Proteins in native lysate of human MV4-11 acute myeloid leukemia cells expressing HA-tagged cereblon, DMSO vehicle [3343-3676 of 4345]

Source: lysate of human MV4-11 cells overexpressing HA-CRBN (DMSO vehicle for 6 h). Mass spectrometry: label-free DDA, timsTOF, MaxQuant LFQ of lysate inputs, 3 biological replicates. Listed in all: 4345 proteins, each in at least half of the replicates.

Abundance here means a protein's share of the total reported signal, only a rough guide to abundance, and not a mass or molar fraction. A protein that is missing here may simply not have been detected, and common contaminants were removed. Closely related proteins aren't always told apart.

• NADPH:adrenodoxin oxidoreductase, mitochondrial (FDXR) | 26 ppm
• Protein pelota homolog (PELO) | 26 ppm
• HIG1 domain family member 1A, mitochondrial (HIGD1A) | 26 ppm
• Cullin-5 (CUL5) | 25 ppm
• Copper chaperone for superoxide dismutase (CCS) | 25 ppm
• Programmed cell death protein 2-like (PDCD2L) | 25 ppm
• Ferredoxin-2, mitochondrial (FDX2) | 25 ppm
• Histone H1.3 (H1-3) | 25 ppm
• Interferon-induced, double-stranded RNA-activated protein kinase (EIF2AK2) | 25 ppm
• BAG family molecular chaperone regulator 4 (BAG4) | 25 ppm
• Cyclin-T1 (CCNT1) | 25 ppm
• Recombining binding protein suppressor of hairless (RBPJ) | 25 ppm
• Vacuolar protein sorting-associated protein 51 homolog (VPS51) | 25 ppm
• Receptor-binding cancer antigen expressed on SiSo cells (EBAG9) | 25 ppm
• Methyl-CpG-binding domain protein 2 (MBD2) | 25 ppm
• RNA-binding protein 34 (RBM34) | 25 ppm
• FAST kinase domain-containing protein 3, mitochondrial (FASTKD3) | 25 ppm
• Bis(5'-nucleosyl)-tetraphosphatase [asymmetrical] (NUDT2) | 25 ppm
• Ethanolamine-phosphate cytidylyltransferase (PCYT2) | 25 ppm
• Kanadaptin (SLC4A1AP) | 25 ppm
• GH3 domain-containing protein (GHDC) | 25 ppm
• Palmitoyltransferase ZDHHC5 (ZDHHC5) | 25 ppm
• Succinate dehydrogenase [ubiquinone] cytochrome b small subunit, mitochondrial (SDHD) | 25 ppm
• Alpha/beta hydrolase domain-containing protein 17B (ABHD17B) | 25 ppm
• WD repeat-containing protein 89 (WDR89) | 25 ppm
• Zinc finger protein 787 (ZNF787) | 25 ppm
• tRNA N(3)-cytidine methyltransferase METTL2A (METTL2A) | 25 ppm
• DCC-interacting protein 13-alpha (APPL1) | 25 ppm
• Mortality factor 4-like protein 2 (MORF4L2) | 25 ppm
• Tubulin-specific chaperone E (TBCE) | 25 ppm
• Protein ARK2N (ARK2N) | 25 ppm
• ATP-dependent RNA helicase DHX29 (DHX29) | 25 ppm
• Inner nuclear membrane protein Man1 (LEMD3) | 25 ppm
• Integrator complex subunit 4 (INTS4) | 25 ppm
• Ubiquitin carboxyl-terminal hydrolase 48 (USP48) | 25 ppm
• General transcription factor IIH subunit 3 (GTF2H3) | 25 ppm
• 3-oxoacyl-[acyl-carrier-protein] reductase (CBR4) | 25 ppm
• Cytochrome c oxidase assembly protein COX20, mitochondrial (COX20) | 25 ppm
• Rho-associated protein kinase 1 (ROCK1) | 25 ppm
• U3 small nucleolar ribonucleoprotein protein IMP4 (IMP4) | 25 ppm
• Vacuolar protein sorting-associated protein 33B (VPS33B) | 24 ppm
• 7-dehydrocholesterol reductase (DHCR7) | 24 ppm
• ATP-dependent RNA helicase DDX55 (DDX55) | 24 ppm
• cGMP-inhibited 3',5'-cyclic phosphodiesterase 3B (PDE3B) | 24 ppm
• Cyclin-L2 (CCNL2) | 24 ppm
• Pre-mRNA-splicing factor SLU7 (SLU7) | 24 ppm
• CCAAT/enhancer-binding protein alpha (CEBPA) | 24 ppm
• 5'-deoxynucleotidase HDDC2 (HDDC2) | 24 ppm
• Protein GOLM2 (GOLM2) | 24 ppm
• rRNA methyltransferase 3, mitochondrial (MRM3) | 24 ppm
• Striatin-4 (STRN4) | 24 ppm
• RNA-binding protein 7 (RBM7) | 24 ppm
• NFATC2-interacting protein (NFATC2IP) | 24 ppm
• Small ribosomal subunit protein bS16m (MRPS16) | 24 ppm
• Large ribosomal subunit protein bL35m (MRPL35) | 24 ppm
• Protein transport protein Sec24D (SEC24D) | 24 ppm
• Rab3 GTPase-activating protein non-catalytic subunit (RAB3GAP2) | 24 ppm
• Syntaxin-5 (STX5) | 24 ppm
• Glycosylated lysosomal membrane protein (GLMP) | 24 ppm
• Origin recognition complex subunit 3 (ORC3) | 24 ppm
• Heme-binding protein 1 (HEBP1) | 24 ppm
• Ligand-dependent nuclear receptor-interacting factor 1 (LRIF1) | 24 ppm
• Protein polybromo-1 (PBRM1) | 24 ppm
• Superkiller complex protein 3 (SKIC3) | 24 ppm
• GPN-loop GTPase 3 (GPN3) | 24 ppm
• Lysocardiolipin acyltransferase 1 (LCLAT1) | 24 ppm
• RNA-binding protein Musashi homolog 2 (MSI2) | 24 ppm
• Centrosomal protein of 85 kDa (CEP85) | 24 ppm
• Protein O-mannose kinase (POMK) | 24 ppm
• Acyl-CoA-binding domain-containing protein 6 (ACBD6) | 24 ppm
• Rab GTPase-activating protein 1-like (RABGAP1L) | 24 ppm
• E3 ubiquitin-protein ligase RNF113A (RNF113A) | 24 ppm
• Small ribosomal subunit protein mS33 (MRPS33) | 24 ppm
• Mitochondrial import inner membrane translocase subunit TIM14 (DNAJC19) | 24 ppm
• Phosphoglucomutase-1 (PGM1) | 23 ppm
• Tyrosine-protein phosphatase non-receptor type 12 (PTPN12) | 23 ppm
• UbiA prenyltransferase domain-containing protein 1 (UBIAD1) | 23 ppm
• Mediator of RNA polymerase II transcription subunit 1 (MED1) | 23 ppm
• Transducin-like enhancer protein 3 (TLE3) | 23 ppm
• Docking protein 1 (DOK1) | 23 ppm
• ATPase family AAA domain-containing protein 2 (ATAD2) | 23 ppm
• Placenta-specific gene 8 protein (PLAC8) | 23 ppm
• Spindle and kinetochore-associated protein 3 (SKA3) | 23 ppm
• Something about silencing protein 10 (UTP3) | 23 ppm
• Transcription factor IIIA (GTF3A) | 23 ppm
• Mitochondrial ribonuclease P catalytic subunit (PRORP) | 23 ppm
• CCR4-NOT transcription complex subunit 2 (CNOT2) | 23 ppm
• DNA topoisomerase 2-binding protein 1 (TOPBP1) | 23 ppm
• Chromosome alignment-maintaining phosphoprotein 1 (CHAMP1) | 23 ppm
• Docking protein 2 (DOK2) | 23 ppm
• Probable RNA-binding protein EIF1AD (EIF1AD) | 23 ppm
• Succinate-semialdehyde dehydrogenase, mitochondrial (ALDH5A1) | 23 ppm
• Spastin (SPAST) | 23 ppm
• Protein UXT (UXT) | 23 ppm
• Netrin receptor UNC5C (UNC5C) | 23 ppm
• Growth hormone-inducible transmembrane protein (GHITM) | 23 ppm
• Heparan sulfate 2-O-sulfotransferase 1 (HS2ST1) | 23 ppm
• Glycosyltransferase 8 domain-containing protein 1 (GLT8D1) | 23 ppm
• CCR4-NOT transcription complex subunit 10 (CNOT10) | 23 ppm
• WD repeat-containing protein 74 (WDR74) | 23 ppm
• Presequence protease, mitochondrial (PITRM1) | 23 ppm
• Ester hydrolase C11orf54 (C11orf54) | 23 ppm
• Transducin-like enhancer protein 4 (TLE4/TLE1) | 23 ppm
• AP-1 complex subunit sigma-2 (AP1S2) | 23 ppm
• Aurora kinase B (AURKB) | 23 ppm
• Protein BRICK1 (BRK1) | 23 ppm
• EH domain-containing protein 4 (EHD4) | 23 ppm
• Tyrosine-protein kinase BAZ1B (BAZ1B) | 23 ppm
• Glycogen [starch] synthase, muscle (GYS1) | 23 ppm
• Snurportin-1 (SNUPN) | 23 ppm
• Thioredoxin reductase 2, mitochondrial (TXNRD2) | 23 ppm
• General transcription factor IIH subunit 1 (GTF2H1) | 23 ppm
• V-type proton ATPase subunit d 2 (ATP6V0D2) | 23 ppm
• NADH dehydrogenase [ubiquinone] 1 subunit C2 (NDUFC2/NDUFC2-KCTD14) | 23 ppm
• Ubiquitin carboxyl-terminal hydrolase 9X (USP9X) | 23 ppm
• Chromosome-associated kinesin KIF4A (KIF4A) | 22 ppm
• Zinc transporter ZIP3 (SLC39A3) | 22 ppm
• ATP-dependent RNA helicase DHX8 (DHX8) | 22 ppm
• CCR4-NOT transcription complex subunit 11 (CNOT11) | 22 ppm
• Rho GTPase-activating protein 25 (ARHGAP25) | 22 ppm
• Signal peptide peptidase-like 2A (SPPL2A) | 22 ppm
• Activating signal cointegrator 1 complex subunit 2 (ASCC2) | 22 ppm
• Ubiquitin-conjugating enzyme E2 R1 (CDC34) | 22 ppm
• Transcription factor E2F4 (E2F4) | 22 ppm
• Pre-B-cell leukemia transcription factor 2 (PBX2) | 22 ppm
• Peroxisomal biogenesis factor 3 (PEX3) | 22 ppm
• U8 snoRNA-decapping enzyme (NUDT16) | 22 ppm
• Lysophospholipase-like protein 1 (LYPLAL1) | 22 ppm
• Zinc finger C3HC-type protein 1 (ZC3HC1) | 22 ppm
• Ubiquitin carboxyl-terminal hydrolase 11 (USP11) | 22 ppm
• Acyl-CoA-binding domain-containing protein 5 (ACBD5) | 22 ppm
• Protein YIPF6 (YIPF6) | 22 ppm
• Adhesion G protein-coupled receptor L3 (ADGRL3) | 22 ppm
• Transcription factor E2-alpha (TCF3) | 22 ppm
• Lariat debranching enzyme (DBR1) | 22 ppm
• Trafficking protein particle complex subunit 2-like protein (TRAPPC2L) | 22 ppm
• Mitochondrial import inner membrane translocase subunit Tim10 B (TIMM10B) | 22 ppm
• Zinc finger protein 217 (ZNF217) | 22 ppm
• Ornithine aminotransferase, mitochondrial (OAT) | 22 ppm
• Enhancer of mRNA-decapping protein 3 (EDC3) | 22 ppm
• ATP synthase mitochondrial F1 complex assembly factor 1 (ATPAF1) | 22 ppm
• TGF-beta-activated kinase 1 and MAP3K7-binding protein 1 (TAB1) | 22 ppm
• Sin3 histone deacetylase corepressor complex component SDS3 (SUDS3) | 22 ppm
• HLA class I histocompatibility antigen, alpha chain E (HLA-E) | 22 ppm
• Lipid droplet-associated hydrolase (LDAH) | 22 ppm
• Guanine nucleotide-binding protein G(q) subunit alpha (GNAQ) | 22 ppm
• Transmembrane protein 106B (TMEM106B) | 22 ppm
• Protein SDA1 homolog (SDAD1) | 22 ppm
• Ceramide synthase 6 (CERS6) | 22 ppm
• Thiopurine S-methyltransferase (TPMT) | 22 ppm
• Integrator complex subunit 14 (INTS14) | 22 ppm
• COX assembly mitochondrial protein homolog (CMC1) | 22 ppm
• Cytochrome c oxidase subunit 7C, mitochondrial (COX7C) | 22 ppm
• OTU domain-containing protein 4 (OTUD4) | 22 ppm
• Coiled-coil domain-containing protein 12 (CCDC12) | 22 ppm
• Cytosolic iron-sulfur assembly component 2A (CIAO2A) | 22 ppm
• Cell division cycle protein 23 homolog (CDC23) | 22 ppm
• PH and SEC7 domain-containing protein 4 (PSD4) | 22 ppm
• Coiled-coil-helix-coiled-coil-helix domain-containing protein 5 (CHCHD5) | 22 ppm
• Protein enabled homolog (ENAH) | 22 ppm
• Acyl-CoA (8-3)-desaturase (FADS1) | 22 ppm
• Ribosomal protein S6 kinase alpha-4 (RPS6KA4) | 22 ppm
• N-alpha-acetyltransferase 35, NatC auxiliary subunit (NAA35) | 22 ppm
• Transcription initiation factor TFIID subunit 10 (TAF10) | 22 ppm
• Mediator of RNA polymerase II transcription subunit 8 (MED8) | 21 ppm
• Kynureninase (KYNU) | 21 ppm
• Polycomb protein EED (EED) | 21 ppm
• Dual specificity mitogen-activated protein kinase kinase 4 (MAP2K4) | 21 ppm
• Neural cell adhesion molecule 1 (NCAM1) | 21 ppm
• DDB1- and CUL4-associated factor 13 (DCAF13) | 21 ppm
• DnaJ homolog subfamily C member 13 (DNAJC13) | 21 ppm
• PAX-interacting protein 1 (PAXIP1) | 21 ppm
• E3 ubiquitin-protein ligase UBR5 (UBR5) | 21 ppm
• Signal transducing adapter molecule 1 (STAM) | 21 ppm
• TraB domain-containing protein (TRABD) | 21 ppm
• Endoplasmic reticulum lectin 1 (ERLEC1) | 21 ppm
• Integrator complex subunit 6 (INTS6) | 21 ppm
• E3 ubiquitin ligase RNF121 (RNF121) | 21 ppm
• CDP-diacylglycerol--inositol 3-phosphatidyltransferase (CDIPT) | 21 ppm
• Histone-lysine N-methyltransferase SETD7 (SETD7) | 21 ppm
• Adenosine 3'-phospho 5'-phosphosulfate transporter 1 (SLC35B2) | 21 ppm
• Polypeptide N-acetylgalactosaminyltransferase 1 (GALNT1) | 21 ppm
• Tax1-binding protein 1 (TAX1BP1) | 21 ppm
• Coiled-coil domain-containing protein 137 (CCDC137) | 21 ppm
• Origin recognition complex subunit 6 (ORC6) | 21 ppm
• Leukocyte immunoglobulin-like receptor subfamily B member 4 (LILRB4) | 21 ppm
• Regulation of nuclear pre-mRNA domain-containing protein 2 (RPRD2) | 21 ppm
• PCNA-associated factor (PCLAF) | 21 ppm
• DET1- and DDB1-associated protein 1 (DDA1) | 21 ppm
• Protein ecdysoneless homolog (ECD) | 21 ppm
• Heat shock factor-binding protein 1 (HSBP1) | 21 ppm
• MAP kinase-interacting serine/threonine-protein kinase 1 (MKNK1) | 21 ppm
• Caspase recruitment domain-containing protein 8 (CARD8) | 21 ppm
• MAPK regulated corepressor interacting protein 2 (MCRIP2) | 21 ppm
• Cytochrome c oxidase subunit 3 (MT-CO3) | 21 ppm
• Target of rapamycin complex subunit LST8 (MLST8) | 21 ppm
• Probable ribosome biogenesis protein RLP24 (RSL24D1) | 21 ppm
• Sedoheptulokinase (SHPK) | 21 ppm
• Protein virilizer homolog (VIRMA) | 21 ppm
• Nuclear envelope pore membrane protein POM 121C (POM121C/POM121) | 21 ppm
• Signal recognition particle 19 kDa protein (SRP19) | 21 ppm
• Coiled-coil domain-containing protein 97 (CCDC97) | 21 ppm
• Small ribosomal subunit protein uS3m (MRPS24) | 21 ppm
• Arylamine N-acetyltransferase 1 (NAT1) | 21 ppm
• ARF GTPase-activating protein GIT1 (GIT1) | 21 ppm
• Magnesium-dependent phosphatase 1 (MDP1) | 21 ppm
• E3 ubiquitin-protein ligase MARCHF5 (MARCHF5) | 21 ppm
• Protein phosphatase 1 regulatory subunit 27 (PPP1R27) | 21 ppm
• Kelch domain-containing protein 4 (KLHDC4) | 21 ppm
• Protein kinase C alpha type (PRKCA) | 21 ppm
• Four and a half LIM domains protein 1 (FHL1) | 21 ppm
• Deoxyribonuclease TATDN1 (TATDN1) | 20 ppm
• Zinc finger protein 830 (ZNF830) | 20 ppm
• KRR1 small subunit processome component homolog (KRR1) | 20 ppm
• NPC intracellular cholesterol transporter 2 (NPC2) | 20 ppm
• FYVE, RhoGEF and PH domain-containing protein 3 (FGD3) | 20 ppm
• Pre-mRNA cleavage complex 2 protein Pcf11 (PCF11) | 20 ppm
• N(4)-(beta-N-acetylglucosaminyl)-L-asparaginase (AGA) | 20 ppm
• Mediator of RNA polymerase II transcription subunit 22 (MED22) | 20 ppm
• Tyrosyl-DNA phosphodiesterase 1 (TDP1) | 20 ppm
• C2 domain-containing protein 5 (C2CD5) | 20 ppm
• Glycerophosphocholine phosphodiesterase GPCPD1 (GPCPD1) | 20 ppm
• V-type immunoglobulin domain-containing suppressor of T-cell activation (VSIR) | 20 ppm
• Required for meiotic nuclear division protein 1 homolog (RMND1) | 20 ppm
• HAUS augmin-like complex subunit 2 (HAUS2) | 20 ppm
• RNA polymerase II-associated protein 1 (RPAP1) | 20 ppm
• Pseudouridylate synthase RPUSD2 (RPUSD2) | 20 ppm
• Transmembrane protein C16orf54 (C16orf54) | 20 ppm
• Disco-interacting protein 2 homolog B (DIP2B) | 20 ppm
• Sideroflexin-4 (SFXN4) | 20 ppm
• COMM domain-containing protein 6 (COMMD6) | 20 ppm
• Uncharacterized protein KIAA0930 (KIAA0930) | 20 ppm
• HIRA-interacting protein 3 (HIRIP3) | 20 ppm
• NF-kappa-B inhibitor beta (NFKBIB) | 20 ppm
• Glucosamine-6-phosphate deaminase 2 (GNPDA2) | 20 ppm
• Aldehyde dehydrogenase family 3 member A2 (ALDH3A2) | 20 ppm
• Trans-Golgi network integral membrane protein 2 (TGOLN2) | 20 ppm
• U3 small nucleolar ribonucleoprotein protein IMP3 (IMP3) | 20 ppm
• N-acetylgalactosaminyltransferase 7 (GALNT7) | 20 ppm
• Mitotic checkpoint serine/threonine-protein kinase BUB1 beta (BUB1B) | 20 ppm
• MAP7 domain-containing protein 3 (MAP7D3) | 20 ppm
• General transcription and DNA repair factor IIH helicase/translocase subunit XPB (ERCC3) | 20 ppm
• Histone-lysine N-methyltransferase SETD2 (SETD2) | 20 ppm
• Apoptotic protease-activating factor 1 (APAF1) | 20 ppm
• U3 small nucleolar RNA-associated protein 4 homolog (UTP4) | 20 ppm
• NADH-cytochrome b5 reductase 1 (CYB5R1) | 20 ppm
• Thioredoxin-related transmembrane protein 4 (TMX4) | 20 ppm
• Coiled-coil domain-containing protein 86 (CCDC86) | 20 ppm
• Mothers against decapentaplegic homolog 4 (SMAD4) | 19 ppm
• E3 ubiquitin-protein ligase RING2 (RNF2) | 19 ppm
• Nuclear receptor-binding factor 2 (NRBF2) | 19 ppm
• Bridge-like lipid transfer protein family member 3B (BLTP3B) | 19 ppm
• Vacuolar protein sorting-associated protein 45 (VPS45) | 19 ppm
• Regulation of nuclear pre-mRNA domain-containing protein 1A (RPRD1A) | 19 ppm
• Cdc42-interacting protein 4 (TRIP10) | 19 ppm
• Signal transducer and activator of transcription 5B (STAT5B) | 19 ppm
• Multiple myeloma tumor-associated protein 2 (MMTAG2) | 19 ppm
• BRCA1-A complex subunit RAP80 (UIMC1) | 19 ppm
• CD2-associated protein (CD2AP) | 19 ppm
• TP53-binding protein 1 (TP53BP1) | 19 ppm
• Thromboxane-A synthase (TBXAS1) | 19 ppm
• ADP-ribose pyrophosphatase, mitochondrial (NUDT9) | 19 ppm
• Protein Wiz (WIZ) | 19 ppm
• CMP-N-acetylneuraminate-beta-galactosamide-alpha-2,3-sialyltransferase 4 (ST3GAL4) | 19 ppm
• TELO2-interacting protein 1 homolog (TTI1) | 19 ppm
• Motile sperm domain-containing protein 2 (MOSPD2) | 19 ppm
• Unconventional myosin-XVIIIa (MYO18A) | 19 ppm
• Tyrosyl-DNA phosphodiesterase 2 (TDP2) | 19 ppm
• Torsin-1A-interacting protein 2 (TOR1AIP2) | 19 ppm
• Upstream-binding protein 1 (UBP1) | 19 ppm
• Serine/threonine-protein kinase RIO1 (RIOK1) | 19 ppm
• RalBP1-associated Eps domain-containing protein 1 (REPS1) | 19 ppm
• Putative RNA polymerase II subunit B1 CTD phosphatase RPAP2 (RPAP2) | 19 ppm
• Solute carrier family 12 member 9 (SLC12A9) | 19 ppm
• PHD finger protein 10 (PHF10) | 19 ppm
• Upstream stimulatory factor 2 (USF2) | 19 ppm
• Branched-chain alpha-ketoacid dehydrogenase kinase (BCKDK) | 19 ppm
• Nondiscriminating glutamyl-tRNA synthetase EARS2, mitochondrial (EARS2) | 19 ppm
• Evolutionarily conserved signaling intermediate in Toll pathway, mitochondrial (ECSIT) | 19 ppm
• Golgin subfamily A member 2 (GOLGA2) | 19 ppm
• ERI1 exoribonuclease 3 (ERI3) | 19 ppm
• Electron transfer flavoprotein-ubiquinone oxidoreductase, mitochondrial (ETFDH) | 19 ppm
• Transcription factor Sp3 (SP3) | 19 ppm
• Programmed cell death protein 2 (PDCD2) | 19 ppm
• Solute carrier family 2, facilitated glucose transporter member 5 (SLC2A5) | 19 ppm
• Ras-related protein Rab-24 (RAB24) | 19 ppm
• Peroxisomal membrane protein PMP34 (SLC25A17) | 19 ppm
• N-alpha-acetyltransferase 25, NatB auxiliary subunit (NAA25) | 19 ppm
• Trafficking protein particle complex subunit 10 (TRAPPC10) | 19 ppm
• Zinc finger MYM-type protein 4 (ZMYM4) | 19 ppm
• Eukaryotic translation initiation factor 4E transporter (EIF4ENIF1) | 19 ppm
• Synergin gamma (SYNRG) | 19 ppm
• Nucleosome-remodeling factor subunit BPTF (BPTF) | 19 ppm
• ATPase family gene 2 protein homolog A (AFG2A) | 19 ppm
• Fatty acyl-CoA reductase 1 (FAR1) | 19 ppm
• Prolyl 3-hydroxylase 1 (P3H1) | 18 ppm
• PAS domain-containing serine/threonine-protein kinase (PASK) | 18 ppm
• Glycine amidinotransferase, mitochondrial (GATM) | 18 ppm
• Protein O-glucosyltransferase 1 (POGLUT1) | 18 ppm
• E3 ubiquitin-protein ligase RNF31 (RNF31) | 18 ppm
• Ras-related protein Rab-43 (RAB43) | 18 ppm
• SLIT-ROBO Rho GTPase-activating protein 2 (SRGAP2/SRGAP2B) | 18 ppm
• Arf-GAP with GTPase, ANK repeat and PH domain-containing protein 2 (AGAP2) | 18 ppm
• Elongin-A (ELOA) | 18 ppm
• Histidine--tRNA ligase, mitochondrial (HARS2) | 18 ppm
• Glycerol kinase (GK/GK3) | 18 ppm
• Syntaxin-18 (STX18) | 18 ppm
• Mediator of RNA polymerase II transcription subunit 18 (MED18) | 18 ppm
• RNA guanine-N7 methyltransferase activating subunit (RAMAC) | 18 ppm
• Transcription initiation factor TFIID subunit 9 (TAF9) | 18 ppm
• Methionine synthase reductase (MTRR) | 18 ppm
• YTH domain-containing protein 1 (YTHDC1) | 18 ppm
• Rab3 GTPase-activating protein catalytic subunit (RAB3GAP1) | 18 ppm
• Pogo transposable element with ZNF domain (POGZ) | 18 ppm
• Mitochondrial glutamate carrier 1 (SLC25A22) | 18 ppm
• Fragile X messenger ribonucleoprotein 1 (FMR1) | 18 ppm
• LanC-like protein 2 (LANCL2) | 18 ppm
• Ankyrin repeat and MYND domain-containing protein 2 (ANKMY2) | 18 ppm
• Exocyst complex component 6 (EXOC6) | 18 ppm
• Sodium-dependent multivitamin transporter (SLC5A6) | 18 ppm
• Long-chain-fatty-acid--CoA ligase 5 (ACSL5) | 18 ppm
• Alpha-endosulfine (ENSA) | 18 ppm
• Transmembrane protein 128 (TMEM128) | 18 ppm
• tRNA (guanine(27)-N(2))-dimethyltransferase (TRMT1L) | 18 ppm
• Ankyrin repeat domain-containing protein 13A (ANKRD13A) | 18 ppm
• Protein TASOR (TASOR) | 18 ppm
• TATA-box-binding protein (TBP/TBPL2) | 18 ppm
• Probable cysteine--tRNA ligase, mitochondrial (CARS2) | 18 ppm
• Ribonucleoside-diphosphate reductase subunit M2 B (RRM2B) | 18 ppm
• THO complex subunit 5 (THOC5) | 18 ppm
• Vacuolar protein sorting-associated protein 37A (VPS37A) | 18 ppm
• Large ribosomal subunit protein bL20m (MRPL20) | 18 ppm
• Large ribosomal subunit protein bL33m (MRPL33) | 18 ppm
• Serine/threonine-protein phosphatase 2B catalytic subunit beta isoform (PPP3CB) | 18 ppm